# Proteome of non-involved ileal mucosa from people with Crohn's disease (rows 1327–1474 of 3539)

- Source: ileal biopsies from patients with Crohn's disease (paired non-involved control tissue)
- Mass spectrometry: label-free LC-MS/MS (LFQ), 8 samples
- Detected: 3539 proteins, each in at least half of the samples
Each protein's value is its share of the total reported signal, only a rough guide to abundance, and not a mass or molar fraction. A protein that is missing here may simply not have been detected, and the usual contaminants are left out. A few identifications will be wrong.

rank	gene	accession	protein name	abundance (ppm)	found in
1327	SAMM50	Q9Y512	Sorting and assembly machinery component 50 homolog	73	8/8
1328	APCS	P02743	Serum amyloid P-component	73	8/8
1329	GALE	Q14376	UDP-glucose 4-epimerase	73	8/8
1330	UBR4	Q5T4S7	E3 ubiquitin-protein ligase UBR4	72	8/8
1331	MYDGF	Q969H8	Myeloid-derived growth factor	72	7/8
1332	NUDT5	Q9UKK9	ADP-sugar pyrophosphatase	72	8/8
1333	SLK	Q9H2G2	STE20-like serine/threonine-protein kinase	72	8/8
1334	H1-10	Q92522	Histone H1.10	72	8/8
1335	DCXR	Q7Z4W1	L-xylulose reductase	72	8/8
1336	CHCHD2/CHCHD2P9	Q9Y6H1	Coiled-coil-helix-coiled-coil-helix domain-containing protein 2	72	8/8
1337	TFRC	P02786	Transferrin receptor protein 1	72	8/8
1338	CST3	P01034	Cystatin-C	72	8/8
1339	NOMO2/NOMO3	Q5JPE7	BOS complex subunit NOMO2	72	8/8
1340	EIF5	P55010	Eukaryotic translation initiation factor 5	71	8/8
1341	DLAT	P10515	Dihydrolipoyllysine-residue acetyltransferase component of pyruvate dehydrogenase complex, mitochondrial	71	7/8
1342	DLG1	Q12959	Disks large homolog 1	71	8/8
1343	ARFIP1	P53367	Arfaptin-1	71	8/8
1344	EWSR1	Q01844	RNA-binding protein EWS	71	8/8
1345	MRPL12	P52815	Large ribosomal subunit protein bL12m	71	8/8
1346	ECI2	O75521	Enoyl-CoA delta isomerase 2	70	8/8
1347	AP3B1	O00203	AP-3 complex subunit beta-1	70	8/8
1348	ACTR1A	P61163	Alpha-centractin	70	8/8
1349	CASK	O14936	Peripheral plasma membrane protein CASK	70	8/8
1350	PCYOX1	Q9UHG3	Prenylcysteine oxidase 1	70	8/8
1351	TNPO1	Q92973	Transportin-1	70	8/8
1352	PRELP	P51888	Prolargin	70	8/8
1353	BASP1	P80723	Brain acid soluble protein 1	70	8/8
1354	TJP2	Q9UDY2	Tight junction protein 2	70	8/8
1355	EIF3K	Q9UBQ5	Eukaryotic translation initiation factor 3 subunit K	70	8/8
1356	RHOC	P08134	Rho-related GTP-binding protein RhoC	70	8/8
1357	CAVIN2	O95810	Caveolae-associated protein 2	69	8/8
1358	SPCS3	P61009	Signal peptidase complex subunit 3	69	8/8
1359	RANBP2	P49792	E3 SUMO-protein ligase RanBP2	69	8/8
1360	UAP1	Q16222	UDP-N-acetylhexosamine pyrophosphorylase	69	8/8
1361	MCCC2	Q9HCC0	Methylcrotonoyl-CoA carboxylase beta chain, mitochondrial	69	8/8
1362	NDUFS2	O75306	NADH dehydrogenase [ubiquinone] iron-sulfur protein 2, mitochondrial	69	7/8
1363	PDXK	O00764	Pyridoxal kinase	69	8/8
1364	PSMD12	O00232	26S proteasome non-ATPase regulatory subunit 12	69	8/8
1365	DAD1	P61803	Dolichyl-diphosphooligosaccharide--protein glycosyltransferase subunit DAD1	69	8/8
1366	HM13	Q8TCT9	Signal peptide peptidase	69	8/8
1367	FLOT2	Q14254	Flotillin-2	68	8/8
1368	DIAPH1	O60610	Protein diaphanous homolog 1	68	8/8
1369	ACP1	P24666	Low molecular weight phosphotyrosine protein phosphatase	68	8/8
1370	HCLS1	P14317	Hematopoietic lineage cell-specific protein	68	8/8
1371	NOP58	Q9Y2X3	Nucleolar protein 58	68	8/8
1372	MMRN2	Q9H8L6	Multimerin-2	68	8/8
1373	HINT2	Q9BX68	Adenosine 5'-monophosphoramidase HINT2	68	8/8
1374	C1QB	P02746	Complement C1q subcomponent subunit B	67	8/8
1375	SRSF2/SRSF8	Q01130	Serine/arginine-rich splicing factor 2	67	8/8
1376	CARS1	P49589	Cysteine--tRNA ligase, cytoplasmic	67	8/8
1377	AZGP1	P25311	Zinc-alpha-2-glycoprotein	67	8/8
1378	USP14	P54578	Ubiquitin carboxyl-terminal hydrolase 14	67	8/8
1379	LCN2	P80188	Neutrophil gelatinase-associated lipocalin	67	7/8
1380	TM9SF4	Q92544	Transmembrane 9 superfamily member 4	67	8/8
1381	AP3D1	O14617	AP-3 complex subunit delta-1	67	8/8
1382	TOR1AIP1	Q5JTV8	Torsin-1A-interacting protein 1	67	8/8
1383	ACBD3	Q9H3P7	Golgi resident protein GCP60	67	8/8
1384	PPP1CB	P62140	Serine/threonine-protein phosphatase PP1-beta catalytic subunit	67	8/8
1385	TNKS1BP1	Q9C0C2	182 kDa tankyrase-1-binding protein	67	8/8
1386	LIPA	P38571	Lysosomal acid lipase/cholesteryl ester hydrolase	67	7/8
1387	FAM98B	Q52LJ0	Protein FAM98B	67	8/8
1388	MOGS	Q13724	Mannosyl-oligosaccharide glucosidase	66	8/8
1389	EHHADH	Q08426	Peroxisomal bifunctional enzyme	66	8/8
1390	SEC23IP	Q9Y6Y8	SEC23-interacting protein	66	8/8
1391	DHRS1	Q96LJ7	Dehydrogenase/reductase SDR family member 1	66	8/8
1392	YY1	P25490	Transcriptional repressor protein YY1	66	6/8
1393	CCDC47	Q96A33	PAT complex subunit CCDC47	66	8/8
1394	RCC2	Q9P258	Protein RCC2	66	8/8
1395	SF3A3	Q12874	Splicing factor 3A subunit 3	66	8/8
1396	HEXA	P06865	Beta-hexosaminidase subunit alpha	66	8/8
1397	SMS	P52788	Spermine synthase	66	8/8
1398	MTARC2	Q969Z3	Mitochondrial amidoxime reducing component 2	66	7/8
1399	NDUFC2	O95298	NADH dehydrogenase [ubiquinone] 1 subunit C2	66	7/8
1400	ESYT2	A0FGR8	Extended synaptotagmin-2	65	8/8
1401	TAOK3	Q9H2K8	Serine/threonine-protein kinase TAO3	65	8/8
1402	CSNK2A1/CSNK2A3	P68400	Casein kinase II subunit alpha	65	8/8
1403	SYAP1	Q96A49	Synapse-associated protein 1	65	8/8
1404	CYBRD1	Q53TN4	Plasma membrane ascorbate-dependent reductase CYBRD1	65	8/8
1405	SERPINB9	P50453	Serpin B9	65	8/8
1406	SRP14	P37108	Signal recognition particle 14 kDa protein	65	8/8
1407	LGALS9	O00182	Galectin-9	64	8/8
1408	INF2	Q27J81	Inverted formin-2	64	8/8
1409	MIA3	Q5JRA6	Transport and Golgi organization protein 1 homolog	64	8/8
1410	DDRGK1	Q96HY6	DDRGK domain-containing protein 1	64	8/8
1411	TAPBP	O15533	Tapasin	64	7/8
1412	EIF5B	O60841	Eukaryotic translation initiation factor 5B	64	8/8
1413	HECTD3	Q5T447	E3 ubiquitin-protein ligase HECTD3	64	8/8
1414	EML2	O95834	Echinoderm microtubule-associated protein-like 2	64	8/8
1415	EPS8	Q12929	Epidermal growth factor receptor kinase substrate 8	64	8/8
1416	UBTF	P17480	Nucleolar transcription factor 1	64	8/8
1417	HMOX2	P30519	Heme oxygenase 2	64	8/8
1418	RBM14	Q96PK6	RNA-binding protein 14	64	8/8
1419	TLN2	Q9Y4G6	Talin-2	64	8/8
1420	DNAJB1	P25685	DnaJ homolog subfamily B member 1	64	8/8
1421	PSMD8	P48556	26S proteasome non-ATPase regulatory subunit 8	64	8/8
1422	DNPH1	O43598	5-hydroxymethyl-dUMP N-hydrolase	64	8/8
1423	CDK5RAP3	Q96JB5	CDK5 regulatory subunit-associated protein 3	64	8/8
1424	MCAM	P43121	Cell surface glycoprotein MUC18	63	8/8
1425	GARS1	P41250	Glycine--tRNA ligase	63	8/8
1426	MPP1	Q00013	55 kDa erythrocyte membrane protein	63	8/8
1427	LBR	Q14739	Delta(14)-sterol reductase LBR	63	8/8
1428	LIMS1	P48059	LIM and senescent cell antigen-like-containing domain protein 1	63	8/8
1429	FAM3B	P58499	Protein FAM3B	63	8/8
1430	LAMB3	Q13751	Laminin subunit beta-3	63	8/8
1431	HUWE1	Q7Z6Z7	E3 ubiquitin-protein ligase HUWE1	63	8/8
1432	FKBP5	Q13451	Peptidyl-prolyl cis-trans isomerase FKBP5	62	8/8
1433	HNRNPA0	Q13151	Heterogeneous nuclear ribonucleoprotein A0	62	7/8
1434	PRPH	P41219	Peripherin	62	8/8
1435	SPAG9	O60271	C-Jun-amino-terminal kinase-interacting protein 4	62	8/8
1436	TJP1	Q07157	Tight junction protein 1	62	8/8
1437	SRP54	P61011	Signal recognition particle subunit SRP54	62	8/8
1438	OXCT1	P55809	Succinyl-CoA:3-ketoacid coenzyme A transferase 1, mitochondrial	62	8/8
1439	TCEA1	P23193	Transcription elongation factor A protein 1	62	8/8
1440	LACTB	P83111	Serine beta-lactamase-like protein LACTB, mitochondrial	62	8/8
1441	HAAO	P46952	3-hydroxyanthranilate 3,4-dioxygenase	62	8/8
1442	ROCK1	Q13464	Rho-associated protein kinase 1	62	8/8
1443	RAD50	Q92878	DNA repair protein RAD50	61	8/8
1444	PDAP1	Q13442	28 kDa heat- and acid-stable phosphoprotein	61	8/8
1445	CORO7	P57737	Coronin-7	61	8/8
1446	GNAI3	P08754	Guanine nucleotide-binding protein G(i) subunit alpha-3	61	8/8
1447	TIMM44	O43615	Mitochondrial import inner membrane translocase subunit TIM44	61	8/8
1448	VPS26A	O75436	Vacuolar protein sorting-associated protein 26A	61	8/8
1449	CPSF6	Q16630	Cleavage and polyadenylation specificity factor subunit 6	61	8/8
1450	MICALL2	Q8IY33	MICAL-like protein 2	61	8/8
1451	NUTF2	P61970	Nuclear transport factor 2	61	8/8
1452	AGMAT	Q9BSE5	Guanidino acid hydrolase, mitochondrial	61	8/8
1453	PSMB10	P40306	Proteasome subunit beta type-10	61	7/8
1454	IVD	P26440	Isovaleryl-CoA dehydrogenase, mitochondrial	61	8/8
1455	ABHD11	Q8NFV4	sn-1-specific diacylglycerol lipase ABHD11	61	8/8
1456	GSTM2	P28161	Glutathione S-transferase Mu 2	61	8/8
1457	SRPRB	Q9Y5M8	Signal recognition particle receptor subunit beta	60	8/8
1458	ACSS2	Q9NR19	Acetyl-coenzyme A synthetase, cytoplasmic	60	8/8
1459	SMARCC2	Q8TAQ2	SWI/SNF complex subunit SMARCC2	60	8/8
1460	BAX	Q07812	Apoptosis regulator BAX	60	8/8
1461	MECP2	P51608	Methyl-CpG-binding protein 2	60	8/8
1462	UFM1	P61960	Ubiquitin-fold modifier 1	60	8/8
1463	CD47	Q08722	Leukocyte surface antigen CD47	60	8/8
1464	UCHL3	P15374	Ubiquitin carboxyl-terminal hydrolase isozyme L3	60	8/8
1465	MAGOH/MAGOHB	P61326	Protein mago nashi homolog	60	8/8
1466	UBE2D3/UBE2D2	P61077	Ubiquitin-conjugating enzyme E2 D3	60	7/8
1467	SEC13	P55735	Protein SEC13 homolog	60	8/8
1468	UBE2I	P63279	SUMO-conjugating enzyme UBC9	60	8/8
1469	BDH1	Q02338	D-beta-hydroxybutyrate dehydrogenase, mitochondrial	60	8/8
1470	ZNF207	O43670	BUB3-interacting and GLEBS motif-containing protein ZNF207	60	8/8
1471	CSK	P41240	Tyrosine-protein kinase CSK	60	8/8
1472	RMDN3	Q96TC7	Regulator of microtubule dynamics protein 3	60	8/8
1473	HBG2	P69892	Hemoglobin subunit gamma-2	60	7/8
1474	NDUFS7	O75251	NADH dehydrogenase [ubiquinone] iron-sulfur protein 7, mitochondrial	60	8/8